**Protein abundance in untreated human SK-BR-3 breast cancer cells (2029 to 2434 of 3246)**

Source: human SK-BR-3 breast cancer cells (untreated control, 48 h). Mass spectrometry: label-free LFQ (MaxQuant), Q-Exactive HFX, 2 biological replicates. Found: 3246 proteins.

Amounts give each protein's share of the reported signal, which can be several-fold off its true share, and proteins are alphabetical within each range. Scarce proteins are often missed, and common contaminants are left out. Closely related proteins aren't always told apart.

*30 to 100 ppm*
Aladin (AAAS) [Q9NRG9]; Acetoacetyl-CoA synthetase (AACS) [Q86V21]; L-aminoadipate-semialdehyde dehydrogenase-phosphopantetheinyl transferase (AASDHPPT) [Q9NRN7]; Palmitoyl-protein thioesterase ABHD10, mitochondrial (ABHD10) [Q9NUJ1]; Acyl-coenzyme A thioesterase 8 (ACOT8) [O14734]; Beta-centractin (ACTR1B) [P42025]; Disintegrin and metalloproteinase domain-containing protein 10 (ADAM10) [O14672]; Activity-dependent neuroprotector homeobox protein (ADNP) [Q9H2P0]; Glycogen debranching enzyme (AGL) [P35573]; 1-acyl-sn-glycerol-3-phosphate acyltransferase epsilon (AGPAT5) [Q9NUQ2].
AH receptor-interacting protein (AIP) [O00170]; Aldehyde dehydrogenase family 16 member A1 (ALDH16A1) [Q8IZ83]; Chitobiosyldiphosphodolichol beta-mannosyltransferase (ALG1) [Q9BT22]; Alpha-1,3/1,6-mannosyltransferase ALG2 (ALG2) [Q9H553]; AP-1 complex subunit mu-1 (AP1M1) [Q9BXS5]; AP-2 complex subunit sigma (AP2S1) [P53680]; DCC-interacting protein 13-alpha (APPL1) [Q9UKG1]; RNA helicase aquarius (AQR) [O60306]; Arfaptin-1 (ARFIP1) [P53367]; Rho GTPase-activating protein 35 (ARHGAP35) [Q9NRY4].
Damage-control phosphatase ARMT1 (ARMT1) [Q9H993]; cAMP-regulated phosphoprotein 19 (ARPP19) [P56211]; Argininosuccinate lyase (ASL) [P04424]; Endoplasmic reticulum transmembrane helix translocase (ATP13A1) [Q9HD20]; V-type proton ATPase subunit C 1 (ATP6V1C1) [P21283]; Ataxin-10 (ATXN10) [Q9UBB4]; Ataxin-2-like protein (ATXN2L) [Q8WWM7]; Lipid droplet-regulating VLDL assembly factor AUP1 (AUP1) [Q9Y679]; Zinc-alpha-2-glycoprotein (AZGP1) [P25311]; Bcl-2 homologous antagonist/killer (BAK1) [Q16611].
Protein bicaudal D homolog 2 (BICD2) [Q8TD16]; Ribosome biogenesis protein BMS1 homolog (BMS1) [Q14692]; Golgi-resident adenosine 3',5'-bisphosphate 3'-phosphatase (BPNT2) [Q9NX62]; BRI3-binding protein (BRI3BP) [Q8WY22]; Protein BUD31 homolog (BUD31) [P41223]; Ester hydrolase C11orf54 (C11orf54) [Q9H0W9]; Carbonic anhydrase-related protein (CA8) [P35219]; Calcium-binding protein 39 (CAB39) [Q9Y376]; Soluble calcium-activated nucleotidase 1 (CANT1) [Q8WVQ1]; F-actin-uncapping protein LRRC16A (CARMIL1) [Q5VZK9].
Chromobox protein homolog 1 (CBX1) [P83916]; CD151 antigen (CD151) [P48509]; CD2-associated protein (CD2AP) [Q9Y5K6]; CD82 antigen (CD82) [P27701]; Cdc42 effector protein 4 (CDC42EP4) [Q9H3Q1]; CDKN2AIP N-terminal-like protein (CDKN2AIPNL) [Q96HQ2]; CUGBP Elav-like family member 1 (CELF1) [Q92879]; Chromosome alignment-maintaining phosphoprotein 1 (CHAMP1) [Q96JM3]; Small ribosomal subunit protein mS37 (CHCHD1) [Q96BP2]; Charged multivesicular body protein 2a (CHMP2A) [O43633].
Charged multivesicular body protein 7 (CHMP7) [Q8WUX9]; 2',3'-cyclic-nucleotide 3'-phosphodiesterase (CNP) [P09543]; Bifunctional coenzyme A synthase (COASY) [Q13057]; COP9 signalosome complex subunit 6 (COPS6) [Q7L5N1]; NADPH-dependent 3-demethoxyubiquinone 3-hydroxylase, mitochondrial (COQ7) [Q99807]; Cleavage and polyadenylation specificity factor subunit 1 (CPSF1) [Q10570]; Cleavage and polyadenylation specificity factor subunit 2 (CPSF2) [Q9P2I0]; Crk-like protein (CRKL) [P46109]; Tyrosine-protein kinase CSK (CSK) [P41240]; Casein kinase I isoform delta (CSNK1D/CSNK1E) [P48730].
Casein kinase II subunit alpha' (CSNK2A2) [P19784]; Cleavage stimulation factor subunit 3 (CSTF3) [Q12996]; C-terminal-binding protein 1 (CTBP1) [Q13363]; Transcriptional repressor CTCF (CTCF) [P49711]; RNA polymerase-associated protein CTR9 homolog (CTR9) [Q6PD62]; Cullin-3 (CUL3) [Q13618]; Cullin-5 (CUL5) [Q93034]; CYFIP-related Rac1 interactor A (CYRIA) [Q9H0Q0]; DDB1- and CUL4-associated factor 7 (DCAF7) [P61962]; N(G),N(G)-dimethylarginine dimethylaminohydrolase 1 (DDAH1) [O94760].
Protein DDI1 homolog 2 (DDI2) [Q5TDH0]; Probable ATP-dependent RNA helicase DDX10 (DDX10) [Q13206]; Probable ATP-dependent RNA helicase DDX47 (DDX47) [Q9H0S4]; ATP-dependent RNA helicase DDX54 (DDX54) [Q8TDD1]; DNA fragmentation factor subunit alpha (DFFA) [O00273]; Dehydrogenase/reductase SDR family member 4 (DHRS4/DHRS4L2) [Q9BTZ2]; Dehydrogenase/reductase SDR family member 7 (DHRS7) [Q9Y394]; Pre-mRNA-splicing factor ATP-dependent RNA helicase DHX16 (DHX16) [O60231]; ATP-dependent DNA/RNA helicase DHX36 (DHX36) [Q9H2U1]; Disks large-associated protein 4 (DLGAP4) [Q9Y2H0].
DnaJ homolog subfamily C member 5 (DNAJC5) [Q9H3Z4]; Dr1-associated corepressor (DRAP1) [Q14919]; EF-hand domain-containing protein D2 (EFHD2) [Q96C19]; Eukaryotic initiation factor 4A-II (EIF4A2) [Q14240]; ER membrane protein complex subunit 1 (EMC1) [Q8N766]; Echinoderm microtubule-associated protein-like 4 (EML4) [Q9HC35]; Protein enabled homolog (ENAH) [Q8N8S7]; Transcription and mRNA export factor ENY2 (ENY2) [Q9NPA8]; Electron transfer flavoprotein-ubiquinone oxidoreductase, mitochondrial (ETFDH) [Q16134]; Exosome complex component RRP40 (EXOSC3) [Q9NQT5].
Exosome complex component RRP41 (EXOSC4) [Q9NPD3]; Exosome complex component RRP46 (EXOSC5) [Q9NQT4]; Exosome complex component MTR3 (EXOSC6) [Q5RKV6]; Exosome complex component RRP42 (EXOSC7) [Q15024]; Exosome complex component RRP43 (EXOSC8) [Q96B26]; Junctional adhesion molecule A (F11R) [Q9Y624]; Oxaloacetate tautomerase FAHD2A, mitochondrial (FAHD2A) [Q96GK7]; FAST kinase domain-containing protein 5, mitochondrial (FASTKD5) [Q7L8L6]; F-box/LRR-repeat protein 18 (FBXL18) [Q96ME1]; Fermitin family homolog 2 (FERMT2) [Q96AC1].
Four and a half LIM domains protein 2 (FHL2) [Q14192]; Peptidyl-prolyl cis-trans isomerase FKBP5 (FKBP5) [Q13451]; Formin-binding protein 1-like (FNBP1L) [Q5T0N5]; Protein farnesyltransferase/geranylgeranyltransferase type-1 subunit alpha (FNTA) [P49354]; Focadhesin (FOCAD) [Q5VW36]; Hepatocyte nuclear factor 3-alpha (FOXA1) [P55317]; Forkhead box protein K1 (FOXK1) [P85037]; Polypeptide N-acetylgalactosaminyltransferase 6 (GALNT6) [Q8NCL4]; N-acetylgalactosaminyltransferase 7 (GALNT7) [Q86SF2]; GTPase-activating protein and VPS9 domain-containing protein 1 (GAPVD1) [Q14C86].
Transcriptional repressor p66-beta (GATAD2B) [Q8WXI9]; Lysosomal acid glucosylceramidase (GBA1) [P04062]; Glutaryl-CoA dehydrogenase, mitochondrial (GCDH) [Q92947]; Glutamate--cysteine ligase regulatory subunit (GCLM) [P48507]; Gem-associated protein 5 (GEMIN5) [Q8TEQ6]; GRB10-interacting GYF protein 2 (GIGYF2) [Q6Y7W6]; Glomulin (GLMN) [Q92990]; GLOD4 [F6TLX2]; Glutaminase kidney isoform, mitochondrial (GLS) [O94925]; Cytokine-like nuclear factor N-PAC (GLYR1) [Q49A26].
Mannose-1-phosphate guanylyltransferase regulatory subunit alpha (GMPPA) [Q96IJ6]; GMP reductase 2 (GMPR2) [Q9P2T1]; Guanine nucleotide-binding protein subunit alpha-13 (GNA13) [Q14344]; Guanine nucleotide-binding protein G(q) subunit alpha (GNAQ) [P50148]; Guanine nucleotide-binding protein-like 1 (GNL1) [P36915]; N-acetylglucosamine-6-sulfatase (GNS) [P15586]; Golgin subfamily A member 2 (GOLGA2) [Q08379]; Golgin subfamily B member 1 (GOLGB1) [Q14789]; Glycerol-3-phosphate dehydrogenase 1-like protein (GPD1L) [Q8N335]; Gasdermin-D (GSDMD) [P57764].
General transcription factor IIF subunit 2 (GTF2F2) [P13984]; GTP-binding protein 10 (GTPBP10) [A4D1E9]; HBS1-like protein (HBS1L) [Q9Y450]; Host cell factor 1 (HCFC1) [A6NEM2]; 5'-deoxynucleotidase HDDC2 (HDDC2) [Q7Z4H3]; HEAT repeat-containing protein 3 (HEATR3) [Q7Z4Q2]; Beta-hexosaminidase subunit alpha (HEXA) [P06865]; 3-hydroxyisobutyryl-CoA hydrolase, mitochondrial (HIBCH) [Q6NVY1]; Huntingtin-interacting protein 1-related protein (HIP1R) [O75146]; Heterochromatin protein 1-binding protein 3 (HP1BP3) [Q5SSJ5].
HCLS1-binding protein 3 (HS1BP3) [Q53T59]; Serine protease HTRA2, mitochondrial (HTRA2) [O43464]; Protein Red (IK) [Q13123]; Integrin-linked kinase-associated serine/threonine phosphatase 2C (ILKAP) [Q9H0C8]; Importin-11 (IPO11) [Q9UI26]; Immunity-related GTPase family Q protein (IRGQ) [Q8WZA9]; IST1 homolog (IST1) [P53990]; Inositol 1,4,5-trisphosphate-gated calcium channel ITPR3 (ITPR3) [Q14573]; Isovaleryl-CoA dehydrogenase, mitochondrial (IVD) [P26440]; E3 ubiquitin-protein ligase KCMF1 (KCMF1) [Q9P0J7].
Lysine-specific histone demethylase 1A (KDM1A) [O60341]; Lysine-specific demethylase 2A (KDM2A) [Q9Y2K7]; Importin subunit alpha-7 (KPNA6/KPNA5) [O60684]; Kynurenine--oxoglutarate transaminase 3 (KYAT3) [Q6YP21]; Kynureninase (KYNU) [Q16719]; L-2-hydroxyglutarate dehydrogenase, mitochondrial (L2HGDH) [Q9H9P8]; Ragulator complex protein LAMTOR1 (LAMTOR1) [Q6IAA8]; LanC-like protein 2 (LANCL2) [Q9NS86]; Ribosomal biogenesis protein LAS1L (LAS1L) [Q9Y4W2]; LEM domain-containing protein 2 (LEMD2) [Q8NC56].
LLGL scribble cell polarity complex component 2 (LLGL2) [Q6P1M3]; Leucyl-cystinyl aminopeptidase (LNPEP) [Q9UIQ6]; Lysophospholipid acyltransferase 5 (LPCAT3) [Q6P1A2]; Leucine-rich repeat-containing protein 1 (LRRC1) [Q9BTT6]; Leucine-rich repeat-containing protein 40 (LRRC40) [Q9H9A6]; Cell growth-regulating nucleolar protein (LYAR) [Q9NX58]; m-AAA protease-interacting protein 1, mitochondrial (MAIP1) [Q8WWC4]; Mitochondrial assembly of ribosomal large subunit protein 1 (MALSU1) [Q96EH3]; Mesencephalic astrocyte-derived neurotrophic factor (MANF) [P55145]; Mitogen-activated protein kinase 3 (MAPK3) [P27361].
MARCKS-related protein (MARCKSL1) [P49006]; Serine/threonine-protein kinase MARK2 (MARK2) [Q7KZI7]; Methionine adenosyltransferase 2 subunit beta (MAT2B) [Q9NZL9]; Midasin (MDN1) [Q9NU22]; NAD-dependent malic enzyme, mitochondrial (ME2) [P23368]; 7SK snRNA methylphosphate capping enzyme (MEPCE) [Q7L2J0]; LRP chaperone MESD (MESD) [Q14696]; tRNA (guanine-N(7)-)-methyltransferase (METTL1) [Q9UBP6]; eEF1A lysine and N-terminal methyltransferase (METTL13) [Q8N6R0]; Transport and Golgi organization protein 1 homolog (MIA3) [Q5JRA6].
Proliferation marker protein Ki-67 (MKI67) [P46013]; Malectin (MLEC) [Q14165]; Melanophilin (MLPH) [Q9BV36]; Mannosyl-oligosaccharide glucosidase (MOGS) [Q13724]; Large ribosomal subunit protein uL14m (MRPL14) [Q6P1L8]; Large ribosomal subunit protein uL16m (MRPL16) [Q9NX20]; Large ribosomal subunit protein bL17m (MRPL17) [Q9NRX2]; Large ribosomal subunit protein uL22m (MRPL22) [Q9NWU5]; Large ribosomal subunit protein bL27m (MRPL27) [Q9P0M9]; Large ribosomal subunit protein bL34m (MRPL34) [Q9BQ48].
Large ribosomal subunit protein mL40 (MRPL40) [Q9NQ50]; Large ribosomal subunit protein mL48 (MRPL48) [Q96GC5]; Large ribosomal subunit protein mL53 (MRPL53) [Q96EL3]; Small ribosomal subunit protein uS14m (MRPS14) [O60783]; Large ribosomal subunit protein mL66 (MRPS18A) [Q9NVS2]; Small ribosomal subunit protein bS18m (MRPS18C) [Q9Y3D5]; Small ribosomal subunit protein mS26 (MRPS26) [Q9BYN8]; DNA mismatch repair protein Msh2 (MSH2) [P43246]; RNA-binding protein Musashi homolog 2 (MSI2) [Q96DH6]; Serine/threonine-protein kinase mTOR (MTOR) [P42345].
Diphosphomevalonate decarboxylase (MVD) [P53602]; Myeloid-derived growth factor (MYDGF) [Q969H8]; Unconventional myosin-Vc (MYO5C) [Q9NQX4]; N-acetyl-D-glucosamine kinase (NAGK) [Q9UJ70]; Nuclear cap-binding protein subunit 2 (NCBP2) [P52298]; F-box only protein 50 (NCCRP1) [Q6ZVX7]; BOS complex subunit NCLN (NCLN) [Q969V3]; Nucleoporin NDC1 (NDC1) [Q9BTX1]; Negative elongation factor B (NELFB) [Q8WX92]; Ribosome quality control complex subunit NEMF (NEMF) [O60524].
Neudesin (NENF) [Q9UMX5]; Nuclear factor 1 C-type (NFIC) [P08651]; Nuclear factor NF-kappa-B p105 subunit (NFKB1) [P19838]; Nuclear factor NF-kappa-B p100 subunit (NFKB2) [Q00653]; Protein NipSnap homolog 2 (NIPSNAP2) [O75323]; Nucleoside diphosphate kinase 3 (NME3) [Q13232]; NmrA-like family domain-containing protein 1 (NMRAL1) [Q9HBL8]; Nitric oxide-associated protein 1 (NOA1) [Q8NC60]; Nucleolar complex protein 4 homolog (NOC4L) [Q9BVI4]; Nucleolar protein 11 (NOL11) [Q9H8H0].
Polynucleotide 5'-hydroxyl-kinase NOL9 (NOL9) [Q5SY16]; Nucleolar protein 16 (NOP16) [Q9Y3C1]; Ribosome biogenesis protein NSA2 homolog (NSA2) [O95478]; Sterol-4-alpha-carboxylate 3-dehydrogenase, decarboxylating (NSDHL) [Q15738]; 5'(3')-deoxyribonucleotidase, cytosolic type (NT5C) [Q8TCD5]; Cytosolic purine 5'-nucleotidase (NT5C2) [P49902]; NudC domain-containing protein 3 (NUDCD3) [Q8IVD9]; ADP-ribose pyrophosphatase, mitochondrial (NUDT9) [Q9BW91]; Nuclear pore complex protein Nup107 (NUP107) [P57740]; Nuclear pore complex protein Nup133 (NUP133) [Q8WUM0].
Nuclear pore complex protein Nup160 (NUP160) [Q12769]; Nuclear pore complex protein Nup214 (NUP214) [P35658]; Nucleoporin NUP35 (NUP35) [Q8NFH5]; Nuclear pore complex protein Nup50 (NUP50) [Q9UKX7]; Nuclear pore complex protein Nup85 (NUP85) [Q9BW27]; Nuclear pore complex protein Nup88 (NUP88) [Q99567]; Nuclear pore complex protein Nup98-Nup96 (NUP98) [P52948]; ORM1-like protein 3 (ORMDL3/ORMDL1/ORMDL2) [Q8N138]; p21-activated protein kinase-interacting protein 1 (PAK1IP1) [Q9NWT1]; 4'-phosphopantetheine phosphatase (PANK4) [Q9NVE7].
Protein PBDC1 (PBDC1) [Q9BVG4]; Propionyl-CoA carboxylase beta chain, mitochondrial (PCCB) [P05166]; Prenylcysteine oxidase 1 (PCYOX1) [Q9UHG3]; Peflin (PEF1) [Q9UBV8]; Xaa-Pro dipeptidase (PEPD) [P12955]; PHD finger-like domain-containing protein 5A (PHF5A) [Q7RTV0]; Phosphorylase b kinase regulatory subunit beta (PHKB) [Q93100]; GPI-anchor transamidase (PIGK) [Q92643]; Pleckstrin homology domain-containing family A member 6 (PLEKHA6) [Q9Y2H5]; Pleckstrin homology domain-containing family F member 1 (PLEKHF1) [Q96S99].
Pyridoxal phosphate homeostasis protein (PLPBP) [O94903]; Bifunctional polynucleotide phosphatase/kinase (PNKP) [Q96T60]; Polymerase delta-interacting protein 3 (POLDIP3) [Q9BY77]; DNA-directed RNA polymerase I subunit RPA1 (POLR1A) [O95602]; DNA-directed RNA polymerases I and III subunit RPAC2 (POLR1D) [P0DPB6]; DNA-directed RNA polymerase II subunit RPB2 (POLR2B) [P30876]; DNA-directed RNA polymerase II subunit RPB3 (POLR2C) [P19387]; Ribonucleases P/MRP protein subunit POP1 (POP1) [Q99575]; Peptidyl-prolyl cis-trans isomerase-like 1 (PPIL1) [Q9Y3C6]; Periplakin (PPL) [O60437].
Serine/threonine-protein phosphatase PP1-gamma catalytic subunit (PPP1CC) [P36873]; Protein phosphatase 1 regulatory subunit 3D (PPP1R3D) [O95685]; Serine/threonine-protein phosphatase 2A 55 kDa regulatory subunit B alpha isoform (PPP2R2A) [P63151]; Polyglutamine-binding protein 1 (PQBP1) [O60828]; Proline-rich protein PRCC (PRCC) [Q92733]; Protein kinase C iota type (PRKCI) [P41743]; Serine/threonine-protein kinase PRP4 homolog (PRP4K) [Q13523]; U4/U6 small nuclear ribonucleoprotein Prp3 (PRPF3) [O43395]; Prostasin (PRSS8) [Q16651]; 26S proteasome non-ATPase regulatory subunit 10 (PSMD10) [O75832].
PSME3-interacting protein (PSME3IP1) [Q9GZU8]; Proteasome assembly chaperone 1 (PSMG1) [O95456]; Tyrosine-protein phosphatase non-receptor type 23 (PTPN23) [Q9H3S7]; Peroxisomal membrane protein 4 (PXMP4) [Q9Y6I8]; Pyrroline-5-carboxylate reductase 2 (PYCR2) [Q96C36]; Rab11 family-interacting protein 1 (RAB11FIP1) [Q6WKZ4]; Ras-related protein Rab-25 (RAB25) [P57735]; Ras-related protein Rab-27B (RAB27B) [O00194]; Ras-related protein Rab-5A (RAB5A) [P20339]; Ras-related protein Rab-9A (RAB9A) [P51151].
Rab GTPase-activating protein 1 (RABGAP1) [Q9Y3P9]; Double-strand-break repair protein rad21 homolog (RAD21) [O60216]; Ras-related protein Ral-B (RALB) [P11234]; Ran-binding protein 9 (RANBP9) [Q96S59]; Ribonucleoprotein PTB-binding 1 (RAVER1) [Q8IY67]; Retinoblastoma-binding protein 5 (RBBP5) [Q15291]; RNA-binding protein 12 (RBM12) [Q9NTZ6]; RNA-binding protein 15 (RBM15) [Q96T37]; RNA-binding protein 47 (RBM47) [A0AV96]; RCC1-like G exchanging factor-like protein (RCC1L) [Q96I51].
REST corepressor 1 (RCOR1/RCOR3) [Q9UKL0]; Retinol dehydrogenase 11 (RDH11) [Q8TC12]; Transcription factor p65 (RELA) [Q04206]; All-trans-retinol 13,14-reductase (RETSAT) [Q6NUM9]; Replication factor C subunit 2 (RFC2) [P35250]; Replication factor C subunit 4 (RFC4) [P35249]; Rhophilin-2 (RHPN2) [Q8IUC4]; Chaperone Ric-8A (RIC8A) [Q9NPQ8]; Telomere-associated protein RIF1 (RIF1) [Q5UIP0]; RAB7A-interacting MON1-CCZ1 complex subunit 1 (RIMOC1) [A6NDU8].
Ribosomal oxygenase 1 (RIOX1) [Q9H6W3]; Ribosomal oxygenase 2 (RIOX2) [Q8IUF8]; E3 ubiquitin-protein ligase RNF126 (RNF126) [Q9BV68]; Ribosomal protein S6 kinase alpha-1 (RPS6KA1) [Q15418]; Ras-related protein R-Ras (RRAS) [P10301]; RRP15-like protein (RRP15) [Q9Y3B9]; RNA 3'-terminal phosphate cyclase (RTCA) [O00442]; RUS family member 1 (RUSF1) [Q96GQ5]; Phosphatidylinositol-3-phosphatase SAC1 (SACM1L) [Q9NTJ5]; Scaffold attachment factor B2 (SAFB2) [Q14151].
SR-related and CTD-associated factor 8 (SCAF8) [Q9UPN6]; Secretory carrier-associated membrane protein 2 (SCAMP2) [O15127]; Lysosome membrane protein 2 (SCARB2) [Q14108]; Epimerase family protein SDR39U1 (SDR39U1) [Q9NRG7]; SEC23-interacting protein (SEC23IP) [Q9Y6Y8]; Protein transport protein Sec24D (SEC24D) [O94855]; Translocation protein SEC62 (SEC62) [Q99442]; Nucleoporin SEH1 (SEH1L) [Q96EE3]; Selenide, water dikinase 1 (SEPHS1) [P49903]; Septin-11 (SEPTIN11) [Q9NVA2].
Septin-6 (SEPTIN6) [Q14141]; Small EDRK-rich factor 2 (SERF2) [P84101]; Serpin H1 (SERPINH1) [P50454]; SHC-transforming protein 1 (SHC1) [P29353]; Paired amphipathic helix protein Sin3a (SIN3A) [Q96ST3]; Solute carrier family 12 member 9 (SLC12A9) [Q9BXP2]; Mitochondrial dicarboxylate carrier (SLC25A10) [Q9UBX3]; Mitochondrial adenyl nucleotide antiporter SLC25A24 (SLC25A24) [Q6NUK1]; Long-chain fatty acid transport protein 4 (SLC27A4) [Q6P1M0]; SWI/SNF-related matrix-associated actin-dependent regulator of chromatin subfamily D member 2 (SMARCD2) [Q92925].
SWI/SNF-related matrix-associated actin-dependent regulator of chromatin subfamily E member 1 (SMARCE1) [Q969G3]; Survival of motor neuron-related-splicing factor 30 (SMNDC1) [O75940]; Sphingomyelin phosphodiesterase 4 (SMPD4) [Q9NXE4]; Acid sphingomyelinase-like phosphodiesterase 3b (SMPDL3B) [Q92485]; Synaptosomal-associated protein 23 (SNAP23) [O00161]; Synaptosomal-associated protein 29 (SNAP29) [O95721]; Transcription factor SOX-13 (SOX13) [Q9UN79]; C-Jun-amino-terminal kinase-interacting protein 4 (SPAG9) [O60271]; Protein sprouty homolog 4 (SPRY4) [Q9C004]; SPRY domain-containing protein 4 (SPRYD4) [Q8WW59].
SRC kinase signaling inhibitor 1 (SRCIN1) [Q9C0H9]; Signal recognition particle 19 kDa protein (SRP19) [P09132]; SRSF protein kinase 1 (SRPK1) [Q96SB4]; Serine/arginine-rich splicing factor 9 (SRSF9) [Q13242]; Signal transducing adapter molecule 1 (STAM) [Q92783]; Signal transducer and activator of transcription 1-alpha/beta (STAT1) [P42224]; Stomatin (STOM) [P27105]; Striatin-3 (STRN3) [Q13033]; Syntaxin-7 (STX7) [O15400]; Surfeit locus protein 6 (SURF6) [O75683].
Synaptojanin-2-binding protein (SYNJ2BP) [P57105]; Thimet oligopeptidase (THOP1) [P52888]; Thiamine-triphosphatase (THTPA) [Q9BU02]; Nucleolysin TIAR (TIAL1) [Q01085]; Transmembrane emp24 domain-containing protein 7 (TMED7) [Q9Y3B3]; Transmembrane protein 33 (TMEM33) [P57088]; Tensin-3 (TNS3) [Q68CZ2]; TP53-binding protein 1 (TP53BP1) [Q12888]; Tumor protein p53-inducible protein 11 (TP53I11) [E9PIK4]; EKC/KEOPS complex subunit TPRKB (TPRKB) [Q9Y3C4].
Targeting protein for Xklp2 (TPX2) [Q9ULW0]; Translocating chain-associated membrane protein 1 (TRAM1) [Q15629]; E3 ubiquitin-protein ligase TRIM47 (TRIM47) [Q96LD4]; Pachytene checkpoint protein 2 homolog (TRIP13) [Q15645]; tRNA methyltransferase 10 homolog C (TRMT10C) [Q7L0Y3]; tRNA (adenine(58)-N(1))-methyltransferase catalytic subunit TRMT61A (TRMT61A) [Q96FX7]; CCA tRNA nucleotidyltransferase 1, mitochondrial (TRNT1) [Q96Q11]; Tumor susceptibility gene 101 protein (TSG101) [Q99816]; Pre-rRNA-processing protein TSR1 homolog (TSR1) [Q2NL82]; Alpha-taxilin (TXLNA) [P40222].
U2 snRNP-associated SURP motif-containing protein (U2SURP) [O15042]; Ubiquitin-like modifier-activating enzyme 5 (UBA5) [Q9GZZ9]; Ubiquitin conjugation factor E4 B (UBE4B) [O95155]; Putative E3 ubiquitin-protein ligase UBR7 (UBR7) [Q8N806]; E3 ubiquitin-protein ligase UHRF1 (UHRF1) [Q96T88]; Cytochrome b-c1 complex subunit 8 (UQCRQ) [O14949]; Uroporphyrinogen decarboxylase (UROD) [P06132]; Ubiquitin carboxyl-terminal hydrolase 10 (USP10) [Q14694]; Ubiquitin carboxyl-terminal hydrolase 47 (USP47) [Q96K76]; U3 small nucleolar RNA-associated protein 14 homolog A (UTP14A) [Q9BVJ6].
U3 small nucleolar RNA-associated protein 15 homolog (UTP15) [Q8TED0]; Synaptic vesicle membrane protein VAT-1 homolog (VAT1) [Q99536]; Vacuolar protein sorting-associated protein 11 homolog (VPS11) [Q9H270]; Vacuolar protein sorting-associated protein 26B (VPS26B) [Q4G0F5]; Vacuolar protein sorting-associated protein 4B (VPS4B) [O75351]; Actin-binding protein WASF2 (WASF2) [Q9Y6W5]; WASH complex subunit 5 (WASHC5) [Q12768]; WD repeat-containing protein 11 (WDR11) [Q9BZH6]; WD repeat-containing protein 18 (WDR18) [Q9BV38]; WD repeat-containing protein 26 (WDR26) [Q9H7D7].
WD repeat-containing protein 36 (WDR36) [Q8NI36]; WD repeat-containing protein 5 (WDR5) [P61964]; WD repeat-containing protein 75 (WDR75) [Q8IWA0]; WD repeat-containing protein 82 (WDR82) [Q6UXN9]; Exportin-T (XPOT) [O43592]; Transcriptional coactivator YAP1 (YAP1) [P46937]; Tyrosine-protein kinase Yes (YES1) [P07947]; YLP motif-containing protein 1 (YLPM1) [P49750]; YTH domain-containing family protein 1 (YTHDF1) [Q9BYJ9]; YTH domain-containing family protein 2 (YTHDF2) [Q9Y5A9].
YTH domain-containing family protein 3 (YTHDF3) [Q7Z739]; Transcriptional repressor protein YY1 (YY1/YY2) [P25490]; Zinc finger C2HC domain-containing protein 1A (ZC2HC1A) [Q96GY0]; Zinc finger CCCH-type antiviral protein 1 (ZC3HAV1) [Q7Z2W4]; Zinc finger protein 638 (ZNF638) [Q14966]; Zinc finger Ran-binding domain-containing protein 2 (ZRANB2) [O95218].